Title: Phosphatidylinositol 4-phosphate 5-kinase type-1 alpha (Pip5k1a), Rattus norvegicus

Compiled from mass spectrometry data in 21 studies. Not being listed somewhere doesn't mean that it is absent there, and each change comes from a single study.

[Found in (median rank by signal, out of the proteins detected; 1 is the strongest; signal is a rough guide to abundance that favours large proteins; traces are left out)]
* brain; no. 1500 of 5700 (2 studies, 1500 to 1600)
* lateral septum; no. 1800 of 3800 (1 study)
* Sertoli cells; no. 2300 of 4400 (1 study)
* frontal cortex; no. 3000 of 6700 (1 study)
* hippocampus; no. 3500 of 8500 (2 studies, 3100 to 4000)
* R28 cells; no. 2500 of 4200 (1 study)
* spinal cord; no. 3200 of 6900 (2 studies)
* nucleus accumbens; no. 3100 of 5900 (2 studies, 2800 to 3400)
* heart; no. 3700 of 6700 (1 study)
* medial prefrontal cortex; no. 3000 of 4500 (1 study)
* heart primordium; no. 3900 of 7200 (1 study)
* primitive heart tube; no. 3900 of 7100 (1 study)
* trigeminal ganglion; no. 3200 of 4800 (1 study)
* NR8383 cells; no. 3700 of 6000 (1 study)
* cultured neuronal cells; no. 4000 of 6300 (1 study)
* bone marrow mesenchymal stromal cells; no. 4700 of 7300 (1 study)

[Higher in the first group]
* 7-day myotubes vs undifferentiated myoblasts — membrane-enriched fraction of rat L6 myoblast cell line differentiated into myotubes — 1.3x (n=3)
* ATG5 knockout vs wild type — rat PC12 cells (total cell lysate) — quantified only in ATG5 KO (n=3)

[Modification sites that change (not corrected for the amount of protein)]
* S457 phosphorylation (D3ZSI8): aripiprazole vs untreated — differentiated rat L6 myotubes — 1.9x lower (n=4)
* S457 phosphorylation (D3ZSI8): AICAR and A-769662 vs untreated — differentiated rat L6 myotubes — 2.4x lower (n=3)
* S457 phosphorylation (D3ZSI8): TPA vs untreated — differentiated rat L6 myotubes — 11x higher (n=3)
* S457 phosphorylation (D3ZSI8): hyperosmotic stress vs untreated — differentiated rat L6 myotubes — 5x higher (n=3)